== SPOCK1 (SPARC (osteonectin), cwcv and kazal like domains proteoglycan 1) in Bos taurus [F1MVT9] ==

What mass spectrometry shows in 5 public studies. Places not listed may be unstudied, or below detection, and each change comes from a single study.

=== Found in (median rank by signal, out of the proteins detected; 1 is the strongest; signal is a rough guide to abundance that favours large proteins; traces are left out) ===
vitreous humor	no. 510 of 1200 (1 study)
embryo	no. 980 of 1700 (1 study)
sperm	no. 1100 of 2000 (2 studies, 1000 to 1200)

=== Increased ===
dexamethasone vs untreated [culture medium of knee articular cartilage explants from 1-2-week-old calves]: 13x (n=3)
dexamethasone vs none, both after mechanical injury [culture medium of knee articular cartilage explants from 1-2-week-old calves]: quantified only in injury + Dex (n=3)
dexamethasone vs none, both with injury plus cytokines [culture medium of knee articular cartilage explants from 1-2-week-old calves]: 18x (n=3)

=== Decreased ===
injury plus cytokines vs untreated [culture medium of knee articular cartilage explants from 1-2-week-old calves]: 4.4x (n=3)